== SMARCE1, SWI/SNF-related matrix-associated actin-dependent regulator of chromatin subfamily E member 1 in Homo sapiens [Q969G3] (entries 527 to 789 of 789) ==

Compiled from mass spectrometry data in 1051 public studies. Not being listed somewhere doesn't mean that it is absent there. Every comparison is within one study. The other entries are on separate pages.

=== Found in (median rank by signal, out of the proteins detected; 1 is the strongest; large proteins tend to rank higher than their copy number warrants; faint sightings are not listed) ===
• cultured breast cell line  #3000 of 6900 (1 study)
• nasal epithelium ALI culture (Homo sapiens with Severe acute respiratory syndrome coronavirus 2)  #2400 of 4300 (1 study)
• MFM223 and MDA-MB-231 cells  #3000 of 6900 (1 study)
• skull  #2600 of 5100 (1 study)
• iPSC-derived astrocytes  #3000 of 6800 (4 studies, 1600 to 4500)
• CaOV3 cells  #2600 of 5000 (1 study)
• nasal epithelium ALI culture  #2400 of 4300 (1 study)
• AGS cells  #2600 of 5300 (3 studies, 2400 to 3200)
• SW48 cells  #2100 of 3400 (1 study)
• cardiac microtissue  #2100 of 3300 (1 study)
• colorectal tumor  #3300 of 8000 (2 studies, 2900 to 3700)
• A2780 cells  #3100 of 7300 (3 studies, 2900 to 3700)
• HFF-1 cells (Homo sapiens with Monkeypox virus)  #2000 of 3000 (1 study)
• endothelial colony forming cells  #3300 of 8300 (1 study)
• skin mast cells  #2000 of 2900 (1 study)
• thyroid gland  #2400 of 4100 (2 studies, 2100 to 2600)
• Capan-2 cells  #2600 of 4900 (1 study)
• DKFZ-BT40 cells  #2800 of 5600 (1 study)
• jejunal mucosa  #3000 of 6400 (1 study)
• jejunal enterocytes  #2900 of 6200 (1 study)
• HBEC3-KT cells  #2500 of 4600 (1 study)
• pancreatic cancer cells  #3100 of 7000 (2 studies, 3000 to 3300)
• THP-1 cells (Homo sapiens with Mycobacterium marinum)  #2100 of 3100 (1 study)
• valve interstitial cells  #3200 of 7600 (1 study)
• intermediate monocytes  #2400 of 4100 (1 study)
• iPSC-derived macrophages  #3200 of 7200 (2 studies, 2300 to 4000)
• monocyte-derived mature dendritic cells (Homo sapiens with Human alphaherpesvirus 1)  #2300 of 3900 (1 study)
• iPSC-derived midbrain dopaminergic neurons  #3100 of 6800 (2 studies, 2800 to 3300)
• SW480 and SW620 cells  #2300 of 3700 (1 study)
• induced hepatocytes  #2900 of 5900 (1 study)
• ovarian carcinoma  #2500 of 4400 (1 study)
• intestinal organoid monolayers (Homo sapiens with microbial community)  #3000 of 6300 (1 study)
• pelvis  #2800 of 5400 (1 study)
• pancreas  #3000 of 6200 (3 studies, 2500 to 4100)
• mammary epithelial and breast cancer cell lines  #2500 of 4300 (1 study)
• ileum  #2300 of 3500 (1 study)
• olfactory mucosa  #2200 of 3300 (1 study)
• SiHa cells (Homo sapiens with Human papillomavirus type 16)  #2400 of 3900 (1 study)
• UPMM3 cells  #2200 of 3200 (1 study)
• AsPC-1 cells  #2800 of 5300 (2 studies, 2300 to 3200)
• jejunal enteroids  #3100 of 6700 (1 study)
• kidney cortex  #3000 of 6200 (1 study)
• MRC-5 cells (Homo sapiens with Simian adenovirus Y25 with Severe acute respiratory syndrome coronavirus 2)  #3000 of 5900 (1 study)
• HUVEC  #3100 of 6500 (5 studies, 1900 to 3800)
• SCaBER cells  #2800 of 5400 (1 study)
• MUTZ-3 cells  #2500 of 4200 (1 study)
• stem cell-derived cardiomyocyte aggregates  #2400 of 4000 (1 study)
• skin fibroblasts  #2600 of 4500 (6 studies, 1600 to 3100)
• osteoblasts  #3300 of 7100 (1 study)
• organotypic epidermis  #3200 of 6700 (1 study)
• 2102Ep cells  #2200 of 3200 (1 study)
• synovial membrane  #3300 of 7000 (1 study)
• MDA-MB-415 cells  #2500 of 4000 (1 study)
• bronchial epithelial cells (Homo sapiens with Severe acute respiratory syndrome coronavirus 2)  #2900 of 5400 (1 study)
• umbilical vein endothelial cells  #3000 of 5900 (3 studies, 2700 to 3600)
• bronchial epithelial cells (Homo sapiens with Severe acute respiratory syndrome-related coronavirus)  #2900 of 5400 (1 study)
• HPNE cells  #2800 of 4900 (1 study)
• esophagus  #3000 of 5800 (3 studies, 1300 to 3500)
• brain  #3000 of 5700 (2 studies, 2500 to 3500)
• dermal fibroblasts  #3000 of 5800 (6 studies, 2000 to 3600)
• A549-ACE2 cells (Homo sapiens with Severe acute respiratory syndrome-related coronavirus)  #3000 of 5700 (1 study)
• brain endothelial cells  #3700 of 8500 (1 study)
• SW1463 cells  #3700 of 8600 (1 study)
• mature monocyte-derived dendritic cells  #2500 of 3800 (1 study)
• kidney endothelial cells  #3700 of 8500 (1 study)
• endothelial cells  #2600 of 4300 (1 study)
• HFFF2 cells  #3300 of 6700 (1 study)
• honeycomb cyst airway  #2400 of 3500 (1 study)
• keratinocytes  #2600 of 4300 (3 studies, 2400 to 2800)
• aortic endothelial cells  #3800 of 8600 (1 study)
• granulosa cells  #2700 of 4600 (3 studies, 2100 to 3000)
• PSN1 cells  #3800 of 8900 (1 study)
• pericytes  #3300 of 6500 (1 study)
• hepatocytes  #3000 of 5200 (2 studies, 2700 to 3300)
• lung endothelial cells  #3800 of 8500 (1 study)
• exocrine pancreas  #3200 of 5800 (2 studies, 3000 to 3300)
• cardiac endothelial cells  #3900 of 8400 (1 study)
• meibomian gland carcinoma cells  #2600 of 3800 (1 study)
• OV231 cells  #3600 of 7200 (1 study)
• microglia  #3700 of 7200 (1 study)
• liver endothelial cells  #4000 of 8400 (1 study)
• head and neck squamous cell carcinoma tumor  #4200 of 9200 (1 study)
• kidney tubulointerstitium  #3700 of 6800 (1 study)
• liver  #3100 of 4900 (5 studies, 1700 to 3800)
• intestinal epithelial cell monolayers  #3300 of 5500 (1 study)
• thoracic aorta  #3700 of 6800 (1 study)
• HPAF-II cells  #3200 of 4900 (1 study)
• blood outgrowth endothelial cells  #4100 of 8300 (1 study)
• MIA PaCa-2 cells  #3600 of 6100 (7 studies, 2600 to 4800)
• pelvis bone marrow  #3400 of 5500 (1 study)
• right atrium  #3300 of 5200 (2 studies, 3200 to 3400)
• kidney  #3100 of 4500 (3 studies, 1900 to 3600)
• BT-549 cells  #3600 of 5900 (2 studies, 2700 to 4400)
• myotubes  #3200 of 4800 (1 study)
• urinary bladder  #3200 of 4600 (1 study)
• prefrontal cortex  #4300 of 8500 (1 study)
• high-grade glioma  #3200 of 4600 (1 study)
• left atrium  #3500 of 5300 (1 study)
• aortic smooth muscle cells  #3500 of 5300 (1 study)
• hippocampal graft (Homo sapiens with Mus musculus)  #4300 of 7600 (1 study)
• interventricular septum  #3700 of 5400 (1 study)
• mesangial cells  #4100 of 6800 (1 study)
• tumor pericytes  #3800 of 5600 (1 study)
• OV81.2 cells  #4300 of 7200 (1 study)
• anterior lens capsule  #3800 of 5500 (1 study)
• placenta barrier model  #4300 of 7000 (1 study)
• cultured adipocytes  #4100 of 6000 (1 study)
• colon goblet cells  #4400 of 6800 (1 study)

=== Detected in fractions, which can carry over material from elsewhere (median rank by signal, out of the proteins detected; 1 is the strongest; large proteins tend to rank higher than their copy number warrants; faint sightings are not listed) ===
• HL-60 cells, nucleus  #160 of 1900 (1 study)
• BEAS-2B cells, nucleus  #270 of 3600 (1 study)
• KBM-7 cells, chromatin  #320 of 3200 (1 study)
• HEK293 cells, polysome fractions 9-10  #340 of 2900 (1 study)
• HEK293F cells, nucleus  #470 of 5100 (1 study)
• HEK293 cells, polysome fractions 11-20  #330 of 2300 (1 study)
• HEK293 cells, nucleoplasm  #490 of 3700 (2 studies)
• HAP1 cells, nucleus  #400 of 2400 (1 study)
• HEK293 cells, chromatin  #560 of 4500 (1 study)
• REH cells, nucleus  #330 of 1400 (1 study)
• RPE1 cells, chromatin  #620 of 4600 (1 study)
• fibroblasts, nucleus (Homo sapiens with Murine respirovirus)  #860 of 6600 (1 study)
• HCT116 cells, nucleus  #570 of 2700 (3 studies, 560 to 870)
• U2OS cells, nucleus  #540 of 2300 (2 studies, 440 to 650)
• fibroblasts, nucleus  #930 of 6600 (1 study)
• MDA-MB-231 cells, nucleus  #800 of 4600 (1 study)
• HEK293 cells, Sarkosyl-soluble fraction  #700 of 3300 (1 study)
• BLaER1 cells, chromatin  #850 of 4800 (1 study)
• foreskin fibroblasts, nucleus  #820 of 4500 (1 study)
• U2OS cells, microtubule-enriched residue  #680 of 2800 (1 study)
• glioblastoma cells, mitochondria-associated membranes  #1100 of 7500 (1 study)
• IMR-90 cells, insoluble fraction  #1200 of 7300 (1 study)
• virions (Zaire ebolavirus with Homo sapiens)  #810 of 3300 (1 study)
• Huh7 cells, nucleus  #920 of 4200 (1 study)
• fetal cortex cerebroids, soluble ECM fraction  #830 of 2800 (1 study)
• naive pluripotent stem cells, chromatin  #1200 of 5600 (1 study)
• iPSC-derived cardiac fibroblast matrix, decellularized extracellular matrix  #1200 of 5700 (1 study)
• kidney organoids, cellular fraction  #1100 of 4100 (1 study)
• HEK293T cells, microsomes  #1500 of 6400 (1 study)
• IMR-90 cells, soluble fraction  #1700 of 7100 (1 study)
• engineered vascular tissue, ECM-enriched extract (guanidine)  #2000 of 7800 (1 study)

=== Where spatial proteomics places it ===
• nucleus  NCI-H1975 cells, NCI-H2009 cells, U2OS cells, liver, HEK293 cells, SGBS adipocytes, SGBS preadipocytes
• chromatin  U2OS cells, THP-1 cells, CFBE41o- cells

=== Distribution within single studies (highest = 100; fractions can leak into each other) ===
• bone cancer cell lines 100, esophagus cancer cell lines 73, haematopoietic and lymphoid cancer cell lines 72, autonomic ganglia cancer cell lines 67, down to thyroid cancer cells 34
• Kupffer cells 100, liver sinusoidal endothelial cells 53, hepatic stellate cells 33, hepatocytes 17
• RKO cells 100, induced pluripotent stem cells 96, HT-29 cells 57
• embryoid bodies 100, embryonic stem cells 88, foreskin fibroblasts 49
• embryoid bodies 100, embryonic stem cells 97, foreskin fibroblasts 52
• PF-382 cells 100, Jurkat cells 82, MOLT-4 cells 80, MOLT-16 cells 77, down to COG-LL-394h cells 25
• induced pluripotent stem cells 100, iPSC-derived endothelial cells 24, HUVEC 17
• stromal vascular fraction 100, white adipose tissue 92, adipocytes 32
• HLE cells 100, HLF cells 76, Huh7 cells 65, HuH-6 cells 60, down to SNU-387 cells 46
• Jurkat cells 100, K562 cells 85, LPS141 cells 64, MCF7 cells 63, down to NCI-H2030 cells 47
• PANC-1 cells 100, HPAC cells 65, SW1990 cells 49, AsPC-1 cells 42, down to Panc 10.05 cells 16
• HLE cells 100, HLF cells 76, Huh7 cells 65, Huh-6 cells 60, down to SNU-387 cells 46
• KURAMOCHI cells 100, OVSAHO cells 82, SK-OV-3 cells 81, IGROV1 cells 80, down to A2780 cells 45
• fractions of neural stem cells: nucleus 100, whole 22, cytosol 6
• fractions of HEK293T cells: microsomes 100, REEP5-positive ER membrane vesicles 73, whole 36
• fractions of HEK293T cells: microsomes 100, SEC61b-positive ER membrane vesicles 48, whole 48
• fractions of MDA-MB-231 cells: small extracellular vesicles 100, large extracellular vesicles 31, blebbisomes 22, motile vesicles 13

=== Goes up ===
• SARS-CoV-2 infection vs mock — primary human brain astrocytes cultured from healthy cortical tissue — 1.3-fold (n=3)
• HIV-1 and SARS-CoV-2 co-infection vs mock — primary human brain astrocytes cultured from healthy cortical tissue — 1.7-fold (n=3)
• chronic granulomatous disease vs healthy — purified blood neutrophil granulocytes from humans — 1.8-fold (n=5)
• embryoid bodies vs iPSCs — embryoid bodies differentiated from human hi12 iPSCs vs human hi12 induced pluripotent stem cells — 1.4-fold (n=3)
• heat shock vs control — crude chromatin fraction of human HEK293 cells — 1.7-fold (n=3)
• chronic heat stress 39 °C for 1 day vs 37 °C, wild type — human HEK293T cells — 1.5-fold (n=3)
• chronic heat stress 39 °C for 4 days vs 37 °C, wild type — human HEK293T cells — 1.5-fold (n=3)
• chronic heat stress 39 °C for 4 days vs 37 °C, Hsp90α knockout — human HEK293T cells — 1.8-fold (n=3)
• MLN4924 vs DMSO in complete medium — human HEK293T cells — 2.2-fold (n=4)
• HNF4A DNA-binding domain deletion vs wild type, at day 9 — hepatic progenitor cells (day 9 of differentiation) derived from human embryonic stem cells — 1.9-fold (n=4)
• 25 µM mitragynine (24 h) vs DMSO vehicle — human HT-29 colorectal adenocarcinoma cells — 1.9-fold (n=5)
• iPSC 201B7 vs parental dermal fibroblasts — human induced pluripotent stem cells 201B7 vs human dermal fibroblasts HDF1388 in culture — 3.6-fold (n=3)
• day 5 vs day 0 of doxycycline-induced NGN3 differentiation — human NGN3-inducible iPSC-derived neurons (NGN3m line) differentiated in culture — 1.6-fold (n=3)
• HSV-1 (MOI 1, 5 days) vs mock infection — human iPSC-derived (KOLF2.1J) neurons differentiated for 21 days — 1.7-fold (n=3)
• activation for 6 h vs unstimulated — human Jurkat T cells — 1.5-fold (n=3)
• hepatocellular carcinoma tumor vs adjacent non-tumor tissue — liver tissue from patients with hepatocellular carcinoma — 2.4-fold (n=124)
• lymphocyte-rich hepatocellular carcinoma vs adjacent normal tissue — formalin-fixed paraffin-embedded liver tissue from patients with hepatocellular carcinoma — 1.9-fold (n=13)
• hepatocellular carcinoma tumor vs adjacent non-tumorous liver — immune cell-depleted cell pellets (tumor, hepatocyte and stromal cells) from liver tissue of patients with hepatocellular carcinoma — 1.8-fold (n=29)
• large cell neuroendocrine carcinoma vs adenocarcinoma — early-stage non-small cell lung cancer tumours — 1.7-fold (n=10)
• day 21 neural stem cells vs day 0 iPSCs — 3D neural stem cell spheroids derived from human SBAD2 iPSCs by neural induction vs human SBAD2 induced pluripotent stem cells — 1.6-fold (n=5)
• pancreatoblastoma vs acinar cell carcinoma — formalin-fixed paraffin-embedded pancreas tissue from people — 2.3-fold (n=10)
• oxaliplatin vs untreated, both with OGT knockdown — human SW620 colorectal cancer cells — 2.3-fold (n=3)

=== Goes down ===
• 6 Gy irradiation (48 h) vs untreated, in PBRM1 knockout cells — human 1BR3-hTERT immortalized fibroblasts — 1.3-fold (n=2)
• actinomycin D + nutlin-3a vs untreated — human A549 lung carcinoma cells (lysate) — 8.4-fold (n=3)
• BT-549 triple-negative breast cancer cells vs non-tumorigenic MCF-10A cells — human BT-549 breast cancer cells vs human MCF-10A breast epithelial cells — 26-fold (n=9)
• RS-35d (20 µM, 24 h) vs DMSO vehicle — human BxPC-3 pancreatic ductal adenocarcinoma cells — 1.7-fold (n=3)
• SARS-CoV-2 infection (24 h) vs mock — human Calu-3 cells — 1.6-fold (n=3)
• day 70 vs day 0 of differentiation — human cerebral organoids derived from stem cells — 1.3-fold (n=4)
• day 120 vs day 0 of differentiation — human cerebral organoids derived from stem cells — 1.5-fold (n=4)
• neurons vs neural progenitor cells — cortical neurons differentiated from human induced pluripotent stem cells vs neural progenitor cells differentiated from human induced pluripotent stem cells — 1.6-fold (n=6)
• cortical organoids (IDMA medium) vs undifferentiated iPSCs — 10-week cortical organoids differentiated from human induced pluripotent stem cells vs human induced pluripotent stem cells (UCLiOO017-A-1 line) — 1.8-fold (n=3)
• cortical organoids (BrainPhys medium) vs undifferentiated iPSCs — 10-week cortical organoids differentiated from human induced pluripotent stem cells vs human induced pluripotent stem cells (UCLiOO017-A-1 line) — 3.9-fold (n=3)
• rosiglitazone vs solvent control — adipocytes differentiated in culture from stromal vascular fraction cells of human subcutaneous adipose tissue — 1.5-fold (n=7)
• doxycycline-induced EWSR1-FLI1 knockdown vs untreated — human EW-7 Ewing sarcoma cells with doxycycline-inducible EWSR1-FLI1 shRNA — 1.6-fold (n=3)
• YRDC knockdown vs control knockdown, both in high threonine medium — human GSC456 glioblastoma stem cells — 1.4-fold (n=4)
• Httex1 72Q vs Httex1 16Q — urea-soluble insoluble fraction of human HEK293 cells transfected with huntingtin exon 1 constructs — 1.6-fold (n=3)
• LYSET knockout vs wild type — lysosomes purified from human HEK293T cells — 2.1-fold (n=3)
• day 12 of hepatogenic differentiation vs day 0 undifferentiated — human induced pluripotent stem cells undergoing hepatogenic differentiation — 2.9-fold (n=4)
• day 12 of HC3X differentiation vs day 0 undifferentiated — human induced pluripotent stem cells undergoing hepatogenic differentiation — 2.6-fold (n=4)
• induced hepatocytes vs iPSCs, both control — induced hepatocytes differentiated from human iPSCs in culture vs human induced pluripotent stem cells — 2-fold (n=5)
• Ngn2-induced neurons (18 days) vs hiPSCs — human hiPSC-derived Ngn2-induced neurons vs human hiPSCs — 2-fold (n=2)
• day 14 of neuronal induction vs undifferentiated iPSCs — human iPSC-derived cells carrying doxycycline-inducible NGN2, cultured feeder-free — 1.6-fold (n=3)
• pro-fibrotic conditions (no bFGF, higher seeding density) vs control (bFGF) — decellularized extracellular matrix deposited by iPSC-derived cardiac fibroblasts — 1.7-fold (n=3)
• day 60 vs day 5 of maturation, wild type — human iPSC-derived cardiomyocytes — 2.6-fold (n=3)
• day 60 vs day 5 of maturation, cTnC D65A mutant — human iPSC-derived cardiomyocytes — 12-fold (n=3)
• iPSC-derived endothelial cells (day 21) vs undifferentiated iPSCs — human iPSC-derived endothelial cells vs human induced pluripotent stem cells — 4-fold (n=3)
• day 14 of neuronal differentiation vs undifferentiated iPSCs — human KOLF2.1J iPSCs differentiated into neurons in culture — 1.6-fold (n=5)
• day 21 of neuronal differentiation vs undifferentiated iPSCs — human KOLF2.1J iPSCs differentiated into neurons in culture — 1.6-fold (n=5)
• day 28 of neuronal differentiation vs undifferentiated iPSCs — human KOLF2.1J iPSCs differentiated into neurons in culture — 3.1-fold (n=5)
• day 4 of differentiation vs day 0 iPSCs — human Ff-I01 iPSCs differentiated into hepatocyte-like cells in 2D culture — 1.4-fold (n=2)
• day 13 of differentiation vs day 0 iPSCs — human Ff-I01 iPSCs differentiated into hepatocyte-like cells in 2D culture — 1.4-fold (n=3)
• day 17 of differentiation vs day 0 iPSCs — human Ff-I01 iPSCs differentiated into hepatocyte-like cells in 2D culture — 1.7-fold (n=2)
• day 21 of differentiation vs day 0 iPSCs — human Ff-I01 iPSCs differentiated into hepatocyte-like cells in 2D culture — 2.5-fold (n=3)
• heat shock (0 h recovery) vs mock shock — NP-40-soluble proteins of human K562 cells — 2.3-fold (n=3)
• heat shock (1 h recovery) vs mock shock — NP-40-soluble proteins of human K562 cells — 1.6-fold (n=3)
• heat shock (2 h recovery) vs mock shock — NP-40-soluble proteins of human K562 cells — 1.4-fold (n=3)
• ATP6V1E1 knockdown vs non-targeting control — lysosomes isolated by Lyso-IP from human K562 CRISPRi cells (total lysosomal extract) — 2.5-fold (n=3)
• imatinib-resistant ImR vs parental K562, both drug-free — human K562 chronic myeloid leukemia cells and their imatinib-resistant derivative ImR — 1.4-fold (n=4)
• differentiation day 4 (96 h) vs proliferating myoblasts (day -1) — immortalized human KM155C25 skeletal muscle satellite cells — 1.4-fold (n=3)
• bicalutamide-resistant vs parental — human LNCaP prostate cancer cells grown in 2D culture — quantified only in Parental 2D (n=3)
• classical Hodgkin lymphoma cells vs small lymphocytic lymphoma cells — laser-microdissected cells from FFPE lymph node tissue of a patient with composite lymphoma — 2.4-fold (n=4, technical repeats)
• M1 macrophages vs monocytes — monocyte-derived myeloid cells from healthy human blood donors vs monocytes from healthy human blood donors — 2.8-fold (n=3)
• M2 macrophages vs monocytes — monocyte-derived myeloid cells from healthy human blood donors vs monocytes from healthy human blood donors — 2.7-fold (n=3)
• STARD7 shRNA knockdown vs control shRNA — human MCF7 breast cancer cells — 2.2-fold (n=3)
• palbociclib (7 days) vs DMSO, in serum-containing medium — human MDA-MB-231 breast cancer cells — 2-fold (n=2)
• palbociclib (7 days) vs DMSO, serum-free medium for the last 24 h — human MDA-MB-231 breast cancer cells — 1.9-fold (n=3)
• MDA-MB-231 triple-negative breast cancer cells vs non-tumorigenic MCF-10A cells — human MDA-MB-231 breast cancer cells vs human MCF-10A breast epithelial cells — 1.7-fold (n=9)
• LPS (100 ng/ml, 4 h) vs unstimulated — CD14+ monocytes purified from human peripheral blood and cultured 4 h in RPMI with 5% FCS — 1.8-fold (n=5)
• ONECUT2 induction with doxycycline vs uninduced — human NCI-H510 small cell lung cancer cells with doxycycline-inducible ONECUT2 — 1.5-fold (n=4)
• day 59 duct-like organoids vs day 13 pancreatic progenitors — pancreatic cells differentiated in vitro from human embryonic stem cell line HUES8 — 1.6-fold (n=3)
• day 18 vs day 0 of neuronal induction, 2D culture — human ReNcell neural stem cells differentiated into neurons — 1.5-fold (n=2)
• 2 days after wounding vs 1 day after wounding — full-thickness skin biopsies from leg wounds of healthy older adults — 1.5-fold (n=14)
• Semliki Forest virus infection vs mock — human THP-1 cells — 2.3-fold (n=4)
• PMA-differentiated M0 macrophages vs undifferentiated THP-1 monocytes — PMA-differentiated human THP-1 macrophages vs human THP-1 cells — 1.8-fold (n=3)
• aging vs control — human WI-38 fibroblast cells — 2.4-fold

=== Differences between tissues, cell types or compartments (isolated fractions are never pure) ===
• late vs early endosomes, infected without amphotericin B — Homo sapiens A549 cells — 1.6-fold higher (n=3)
• primary adipocytes vs stromal vascular fraction — Homo sapiens — 3-fold lower (n=7)
• blood outgrowth endothelial cells vs umbilical vein endothelial cells, both untreated — Homo sapiens — 1.5-fold lower (n=3)
• immune-enriched vs tumor-enriched cellular neighborhood — archival FFPE triple-negative breast cancer tissue, laser-microdissected cellular neighborhoods — 1.5-fold lower (n=4)
• nucleus vs cytosol, resting cells — Homo sapiens CD4+ T cells — 3-fold higher (n=3)
• nucleus vs cytoplasm in mock-infected cells — Homo sapiens cultured cells — 18-fold higher (n=4)
• embryonic stem cells vs foreskin fibroblasts — Homo sapiens — quantified only in hESCs (n=3)
• foreskin fibroblasts vs H9 embryonic stem cells — Homo sapiens — 1.8-fold lower (n=3)
• foreskin fibroblasts vs HS980 embryonic stem cells — Homo sapiens — 1.8-fold lower (n=3)
• nuclear fraction vs cytoplasmic fraction — Homo sapiens HEK293F cells — 13-fold higher (n=4)
• microsomes vs cell lysate — human HEK293T cells expressing cleavable epitope-tagged REEP5 — 2.6-fold higher (n=3)
• microsomes vs cell lysate — human HEK293T cells expressing cleavable epitope-tagged SEC61b — 1.9-fold higher (n=3)
• HLE cells vs PH5CH hepatocytes — Homo sapiens — 1.5-fold higher (n=3)
• HT-29 cells vs iPSCs — Homo sapiens — 1.7-fold lower (n=3)
• HUVECs vs iPSCs — Homo sapiens — 4.5-fold lower (n=3)
• neurites vs somata, wild-type ZNF804A — Homo sapiens iPSC-derived cortical neurons — 2.3-fold lower (n=5)
• KURAMOCHI vs CAOV3 cells — Homo sapiens — 1.5-fold higher (n=6)
• CD44-negative GLAST-negative oligodendrocyte-like cells vs CD44-positive GLAST-positive astrocyte-like cells — sorted cells of the IDH1-mutant astrocytoma-derived line LGG275 after growth factor withdrawal — 1.9-fold higher (n=3)
• liver sinusoidal endothelial cells vs hepatocytes — Homo sapiens — 3.1-fold higher (n=3)
• low-density vs normal-density neutrophils, both after surgery — Homo sapiens — 4.3-fold higher (n=4)
• MoVes vs small EVs — extracellular vesicles from human MDA-MB-231 breast cancer cells — 7.4-fold lower (n=3)
• nucleus vs whole cell input — human neural stem cells — 4.5-fold higher (n=4)
• nucleus vs cytosol — human neural stem cells — 15-fold higher (n=4)
• PC3 vs 22RV1 cells, both vehicle controls in full medium — Homo sapiens — 2.2-fold lower (n=2)
• SCC-25 cells vs HSC-6 cells — Homo sapiens — 1.6-fold lower (n=3)

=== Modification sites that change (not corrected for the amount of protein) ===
• K305 acetylation (Q969G3): HDAC3 knockout with catalytically inactive HDAC3 vs wild type — human HAP1 cells — 1.4-fold higher (n=3)
• S314 phosphorylation (Q969G3): vvDD-IL2 vaccinia virus infection vs mock — human PANC-1 pancreatic carcinoma cells — 1.4-fold higher (n=4)
• S314 phosphorylation (Q969G3): 8 days vs 0 min of differentiation — human pluripotent stem cells differentiating into cerebral organoids — 1.6-fold lower (n=4)
• T12 phosphorylation (Q969G3): 10% serum (10 min) vs untreated — human cardiac myocytes (HCM) in culture — 65-fold higher (n=4)
• T22 phosphorylation (Q969G3): 10% serum (10 min) vs untreated — human ML-1 cells — 49-fold higher (n=4)